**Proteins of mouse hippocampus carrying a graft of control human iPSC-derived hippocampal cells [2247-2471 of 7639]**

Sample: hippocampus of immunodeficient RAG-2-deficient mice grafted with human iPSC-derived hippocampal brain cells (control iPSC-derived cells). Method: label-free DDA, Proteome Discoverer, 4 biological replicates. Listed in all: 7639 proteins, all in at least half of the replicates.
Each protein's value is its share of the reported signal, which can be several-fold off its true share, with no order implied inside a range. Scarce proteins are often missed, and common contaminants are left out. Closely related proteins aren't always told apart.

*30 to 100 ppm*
* Alanine--tRNA ligase, cytoplasmic (Aars1) from Mus musculus
* Iron-sulfur clusters transporter ABCB7, mitochondrial (ABCB7) from Homo sapiens
* Monoacylglycerol lipase ABHD6 (ABHD6) from Homo sapiens
* Actin-binding LIM protein 2 (ABLIM2) from Homo sapiens
* Cytosolic acyl coenzyme A thioester hydrolase (Acot7) from Mus musculus
* Peroxisomal acyl-coenzyme A oxidase 1 (ACOX1) from Homo sapiens
* Actin-related protein 10 (ACTR10) from Homo sapiens
* Disintegrin and metalloproteinase domain-containing protein 22 (Adam22) from Mus musculus
* Aminoacyl tRNA synthase complex-interacting multifunctional protein 2 (AIMP2) from Homo sapiens
* Aldo-keto reductase family 1 member A1 (Akr1a1) from Mus musculus
* Aldo-keto reductase family 1 member C3 (AKR1C3) from Homo sapiens
* Methylmalonate-semialdehyde/malonate-semialdehyde dehydrogenase [acylating], mitochondrial (Aldh6a1) from Mus musculus
* 4-trimethylaminobutyraldehyde dehydrogenase (Aldh9a1) from Mus musculus
* Ankyrin repeat and sterile alpha motif domain-containing protein 1B (ANKS1B) from Homo sapiens
* Amyloid beta precursor like protein 1 (APLP1) from Homo sapiens
* Brefeldin A-inhibited guanine nucleotide-exchange protein 2 (ARFGEF2) from Homo sapiens
* Arginase-2, mitochondrial (ARG2) from Homo sapiens
* Acid ceramidase (ASAH1) from Homo sapiens
* V-type proton ATPase subunit S1 (Atp6ap1) from Mus musculus
* V-type proton ATPase 116 kDa subunit a 1 (Atp6v0a1) from Mus musculus
* V-type proton ATPase subunit H (Atp6v1h) from Mus musculus
* Beta-2-microglobulin (B2M) from Homo sapiens
* Bcl-2-associated transcription factor 1 (BCLAF1) from Homo sapiens
* Flavin reductase (NADPH) (BLVRB) from Homo sapiens
* eIF5-mimic protein 2 (Bzw1) from Mus musculus
* Complement component 1 Q subcomponent-binding protein, mitochondrial (C1qbp) from Mus musculus
* Phospholipid transfer protein C2CD2L (C2CD2L) from Homo sapiens
* Voltage-dependent L-type calcium channel subunit beta-1 (Cacnb1) from Mus musculus
* Cell adhesion molecule 2 (CADM2) from Homo sapiens
* Cell adhesion molecule 3 (Cadm3) from Mus musculus
* Calbindin (CALB1) from Homo sapiens
* Caldesmon (CALD1) from Homo sapiens
* Calcium-regulated heat-stable protein 1 (CARHSP1) from Homo sapiens
* Probable cysteine--tRNA ligase, mitochondrial (CARS2) from Homo sapiens
* T-complex protein 1 subunit theta (Cct8) from Mus musculus
* Centrosomal protein of 170 kDa protein B (CEP170B) from Homo sapiens
* Centrosomal protein of 41 kDa (CEP41) from Homo sapiens
* MICOS complex subunit MIC19 (CHCHD3) from Homo sapiens
* MICOS complex subunit Mic25 (Chchd6) from Mus musculus
* CDGSH iron-sulfur domain-containing protein 2 (CISD2) from Homo sapiens
* Clathrin heavy chain 1 (Cltc) from Mus musculus
* Carboxymethylenebutenolidase homolog (CMBL) from Homo sapiens
* CB1 cannabinoid receptor-interacting protein 1 (Cnrip1) from Mus musculus
* Coronin-1C (Coro1c) from Mus musculus
* Cytochrome c oxidase subunit 7A2, mitochondrial (COX7A2) from Homo sapiens
* Lambda-crystallin homolog (CRYL1) from Homo sapiens
* Casein kinase I isoform epsilon (CSNK1E) from Homo sapiens
* Chondroitin sulfate proteoglycan 5 (CSPG5) from Homo sapiens
* Cathepsin B (Ctsb) from Mus musculus
* Drebrin-like protein (Dbnl) from Mus musculus
* GTP-binding protein Di-Ras1 (DIRAS1) from Homo sapiens
* Aspartyl aminopeptidase (DNPEP) from Homo sapiens
* Dedicator of cytokinesis protein 7 (DOCK7) from Homo sapiens
* Dipeptidyl peptidase 2 (DPP7) from Homo sapiens
* Developmentally-regulated GTP-binding protein 2 (Drg2) from Mus musculus
* Dystrobrevin alpha (DTNA) from Homo sapiens
* Nondiscriminating glutamyl-tRNA synthetase EARS2, mitochondrial (EARS2) from Homo sapiens
* Enoyl-CoA hydratase, mitochondrial (Echs1) from Mus musculus
* Proteasome adapter and scaffold protein ECM29 (ECPAS) from Homo sapiens
* Elongation factor 1-beta (Eef1b) from Mus musculus
* Elongation factor 2 (Eef2) from Mus musculus
* Interferon-induced, double-stranded RNA-activated protein kinase (EIF2AK2) from Homo sapiens
* Eukaryotic translation initiation factor 3 subunit F (Eif3f) from Mus musculus
* Eukaryotic translation initiation factor 3 subunit G (EIF3G) from Homo sapiens
* Eukaryotic translation initiation factor 3 subunit M (EIF3M) from Homo sapiens
* Eukaryotic translation initiation factor 4 gamma 3 (EIF4G3) from Homo sapiens
* EARP and GARP complex-interacting protein 1 (EIPR1) from Homo sapiens
* ER membrane protein complex subunit 1 (EMC1) from Homo sapiens
* Epsin-2 (EPN2) from Homo sapiens
* Exocyst complex component 5 (EXOC5) from Homo sapiens
* Constitutive coactivator of PPAR-gamma-like protein 1 (FAM120A) from Homo sapiens
* Constitutive coactivator of PPAR-gamma-like protein 2 (FAM120C) from Homo sapiens
* Protein FAM98B (FAM98B) from Homo sapiens
* Ferrochelatase, mitochondrial (FECH) from Homo sapiens
* Filamin-B (Flnb) from Mus musculus
* RNA-binding protein FXR1 (Fxr1) from Mus musculus
* Gamma-aminobutyric acid receptor subunit beta-3 (GABRB3) from Homo sapiens
* Stalled ribosome sensor GCN1 (GCN1) from Homo sapiens
* Glycerophosphodiester phosphodiesterase 1 (GDE1) from Homo sapiens
* Elongation factor G, mitochondrial (GFM1) from Homo sapiens
* Glutathione hydrolase 7 (GGT7) from Homo sapiens
* GMP reductase 1 (Gmpr) from Mus musculus
* Guanine nucleotide-binding protein subunit alpha-11 (Gna11) from Mus musculus
* Guanine nucleotide-binding protein G(i) subunit alpha-2 (GNAI2) from Homo sapiens
* Metabotropic glycine receptor (Gpr158) from Mus musculus
* Glutathione peroxidase 1 (GPX1) from Homo sapiens
* Glutathione S-transferase omega-1 (Gsto1) from Mus musculus
* GTP-binding protein 1 (GTPBP1) from Homo sapiens
* Trifunctional enzyme subunit beta, mitochondrial (Hadhb) from Mus musculus
* Hyaluronan and proteoglycan link protein 1 (HAPLN1) from Homo sapiens
* Holocytochrome c-type synthase (HCCS) from Homo sapiens
* Adenosine 5'-monophosphoramidase HINT2 (HINT2) from Homo sapiens
* Adenosine 5'-monophosphoramidase HINT3 (HINT3) from Homo sapiens
* High mobility group protein B2 (HMGB2) from Homo sapiens
* Heterogeneous nuclear ribonucleoprotein L (Hnrnpl) from Mus musculus
* Protein Hook homolog 3 (Hook3) from Mus musculus
* Hemopexin (Hpx) from Mus musculus
* Stress-70 protein, mitochondrial (Hspa9) from Mus musculus
* 10 kDa heat shock protein, mitochondrial (Hspe1) from Mus musculus
* Serine protease HTRA2, mitochondrial (HTRA2) from Homo sapiens
* Huntingtin (HTT) from Homo sapiens
* Hyccin 2 (Hycc2) from Mus musculus
* Iron-sulfur cluster assembly factor IBA57, mitochondrial (IBA57) from Homo sapiens
* Intercellular adhesion molecule 5 (Icam5) from Mus musculus
* Isopentenyl-diphosphate Delta-isomerase 1 (IDI1) from Homo sapiens
* Ras GTPase-activating-like protein IQGAP2 (IQGAP2) from Homo sapiens
* Integrin beta-1 (ITGB1) from Homo sapiens
* Inter-alpha-trypsin inhibitor heavy chain H2 (Itih2) from Mus musculus
* Kinesin-associated protein 3 (KIFAP3) from Homo sapiens
* Serine beta-lactamase-like protein LACTB, mitochondrial (LACTB) from Homo sapiens
* Alpha-2-macroglobulin receptor-associated protein (LRPAP1) from Homo sapiens
* E3 ubiquitin-protein ligase LRSAM1 (LRSAM1) from Homo sapiens
* Latexin (LXN) from Homo sapiens
* Dual specificity mitogen-activated protein kinase kinase 2 (MAP2K2) from Homo sapiens
* Methylcrotonoyl-CoA carboxylase subunit alpha, mitochondrial (MCCC1) from Homo sapiens
* Magnesium-dependent phosphatase 1 (MDP1) from Homo sapiens
* MOB-like protein phocein (Mob4) from Mus musculus
* Protein MON2 homolog (MON2) from Homo sapiens
* Moesin (MSN) from Homo sapiens
* Metallothionein-2 (MT2A) from Homo sapiens
* NADH-ubiquinone oxidoreductase chain 5 (Mtnd5) from Mus musculus
* Serine/threonine-protein kinase mTOR (MTOR) from Homo sapiens
* Diphosphomevalonate decarboxylase (MVD) from Homo sapiens
* Unconventional myosin-XVIIIa (Myo18a) from Mus musculus
* Unconventional myosin-Id (Myo1d) from Mus musculus
* NAD(P)H-hydrate epimerase (Naxe) from Mus musculus
* Neural cell adhesion molecule 2 (Ncam2) from Mus musculus
* Neutral cholesterol ester hydrolase 1 (NCEH1) from Homo sapiens
* Neuronal calcium sensor 1 (Ncs1) from Mus musculus
* NADH dehydrogenase [ubiquinone] 1 alpha subcomplex subunit 13 (Ndufa13) from Mus musculus
* NADH dehydrogenase [ubiquinone] 1 beta subcomplex subunit 3 (NDUFB3) from Homo sapiens
* Deaminated glutathione amidase (NIT1) from Homo sapiens
* Neuroligin-4, X-linked (NLGN4X) from Homo sapiens
* Nucleoside diphosphate kinase B (Nme2) from Mus musculus
* Puromycin-sensitive aminopeptidase (Npepps) from Mus musculus
* NudC domain-containing protein 3 (NUDCD3) from Homo sapiens
* Diphosphoinositol polyphosphate phosphohydrolase 3-beta (NUDT11) from Homo sapiens
* Cleavage and polyadenylation specificity factor subunit 5 (Nudt21) from Mus musculus
* Nuclear pore membrane glycoprotein 210 (NUP210) from Homo sapiens
* Oligodendrocyte-myelin glycoprotein (OMG) from Homo sapiens
* Pyruvate dehydrogenase E1 component subunit alpha, somatic form, mitochondrial (Pdha1) from Mus musculus
* PDZ and LIM domain protein 3 (PDLIM3) from Homo sapiens
* Phosphoribosylformylglycinamidine synthase (PFAS) from Homo sapiens
* Serine/threonine-protein phosphatase PGAM5, mitochondrial (PGAM5) from Homo sapiens
* Phosphoacetylglucosamine mutase (PGM3) from Homo sapiens
* D-3-phosphoglycerate dehydrogenase (Phgdh) from Mus musculus
* Phytanoyl-CoA hydroxylase-interacting protein-like (PHYHIPL) from Homo sapiens
* Phosphatidylinositol transfer protein beta isoform (PITPNB) from Homo sapiens
* 1-phosphatidylinositol 4,5-bisphosphate phosphodiesterase gamma-1 (PLCG1) from Homo sapiens
* Plexin-B2 (PLXNB2) from Homo sapiens
* Plexin-D1 (PLXND1) from Homo sapiens
* Purine nucleoside phosphorylase (Pnp) from Mus musculus
* Calcium-independent phospholipase A2-gamma (PNPLA8) from Homo sapiens
* cAMP-dependent protein kinase type I-beta regulatory subunit (Prkar1b) from Mus musculus
* Major prion protein (PRNP) from Homo sapiens
* Prosaposin (PSAP) from Homo sapiens
* Proteasome activator complex subunit 1 (PSME1) from Homo sapiens
* Prostaglandin reductase 1 (PTGR1) from Homo sapiens
* Receptor-type tyrosine-protein phosphatase delta (PTPRD) from Homo sapiens
* Glycogen phosphorylase, muscle form (PYGM) from Homo sapiens
* Ras-related protein Rab-23 (RAB23) from Homo sapiens
* Ras-related protein Rab-31 (RAB31) from Homo sapiens
* Ras-related protein Rab-8A (RAB8A) from Homo sapiens
* Ras-related C3 botulinum toxin substrate 3 (Rac3) from Mus musculus
* Ras-related protein Rap-2b (Rap2b) from Mus musculus
* Ras-associated and pleckstrin homology domains-containing protein 1 (RAPH1) from Homo sapiens
* Protein rogdi homolog (Rogdi) from Mus musculus
* Large ribosomal subunit protein eL32 (Rpl32) from Mus musculus
* Large ribosomal subunit protein uL6 (RPL9) from Homo sapiens
* RNA 3'-terminal phosphate cyclase (RTCA) from Homo sapiens
* Spliceosome associated factor 3, U4/U6 recycling protein (SART3) from Homo sapiens
* Sec1 family domain-containing protein 1 (SCFD1) from Homo sapiens
* Protein SEC13 homolog (SEC13) from Homo sapiens
* SEC14-like protein 2 (SEC14L2) from Homo sapiens
* Septin-4 (Septin4) from Mus musculus
* Serine protease inhibitor A3M (Serpina3m) from Mus musculus
* Serpin B6 (SERPINB6) from Homo sapiens
* Splicing factor 1 (SF1) from Homo sapiens
* Small glutamine-rich tetratricopeptide repeat-containing protein alpha (Sgta) from Mus musculus
* Clathrin coat assembly protein AP180 (SNAP91) from Homo sapiens
* VPS10 domain-containing receptor SorCS2 (SORCS2) from Homo sapiens
* SPARC-like protein 1 (Sparcl1) from Mus musculus
* Protein spire homolog 1 (SPIRE1) from Homo sapiens
* Serine/threonine-protein kinase 24 (STK24) from Homo sapiens
* Synaptic vesicle glycoprotein 2A (Sv2a) from Mus musculus
* Synaptopodin (Synpo) from Mus musculus
* Teneurin-4 (TENM4) from Homo sapiens
* Mitochondrial import inner membrane translocase subunit Tim13 (TIMM13) from Homo sapiens
* Transmembrane emp24 domain-containing protein 7 (TMED7) from Homo sapiens
* Transmembrane emp24 domain-containing protein 9 (Tmed9) from Mus musculus
* Transmembrane protein 126A (TMEM126A) from Homo sapiens
* Thiol S-methyltransferase TMT1A (TMT1A) from Homo sapiens
* Tenascin (Tnc) from Mus musculus
* Elongation factor Ts, mitochondrial (TSFM) from Homo sapiens
* UBX domain-containing protein 6 (UBXN6) from Homo sapiens
* Ubiquitin-fold modifier-conjugating enzyme 1 (UFC1) from Homo sapiens
* E3 UFM1-protein ligase 1 (UFL1) from Homo sapiens
* Ubiquitin-fold modifier 1 (Ufm1) from Mus musculus
* Deubiquitinating protein VCPIP1 (VCPIP1) from Homo sapiens
* Vacuolar protein sorting-associated protein 11 homolog (VPS11) from Homo sapiens
* Vacuolar protein sorting-associated protein 52 homolog (Vps52) from Mus musculus
* 14-3-3 protein theta (Ywhaq) from Mus musculus

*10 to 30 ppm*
* Acetyl-coenzyme A synthetase 2-like, mitochondrial (ACSS1) from Homo sapiens
* Beta-actin-like protein 2 (ACTBL2) from Homo sapiens
* Alpha-actinin-1 (ACTN1) from Homo sapiens
* Histone-arginine methyltransferase CARM1 (CARM1) from Homo sapiens
* Caspase-3 (CASP3) from Homo sapiens
* CCHC-type zinc finger nucleic acid binding protein (Cnbp) from Mus musculus
* Collagen alpha-2(IV) chain (COL4A2) from Homo sapiens
* Copine-2 (CPNE2) from Homo sapiens
* Cold shock domain-containing protein C2 (Csdc2) from Mus musculus
* DIS3-like exonuclease 2 (DIS3L2) from Homo sapiens
* Auxilin (Dnajc6) from Mus musculus
* Electron transfer flavoprotein subunit beta (Etfb) from Mus musculus
* Gamma-aminobutyric acid receptor subunit alpha-3 (GABRA3) from Homo sapiens
* Heterogeneous nuclear ribonucleoprotein L-like (HNRNPLL) from Homo sapiens
* NADH-ubiquinone oxidoreductase chain 5 (MT-ND5) from Homo sapiens
* Ras-related protein Rab-4B (RAB4B) from Homo sapiens
* RNA-binding protein Raly (RALY) from Homo sapiens
* Large ribosomal subunit protein uL15 (RPL27A) from Homo sapiens
* Structural maintenance of chromosomes protein 3 (Smc3) from Mus musculus
* 182 kDa tankyrase-1-binding protein (TNKS1BP1) from Homo sapiens
* Nucleoprotein TPR (TPR) from Homo sapiens
* Tripartite motif-containing protein 46 (TRIM46) from Homo sapiens
* WD repeat and FYVE domain-containing protein 1 (WDFY1) from Homo sapiens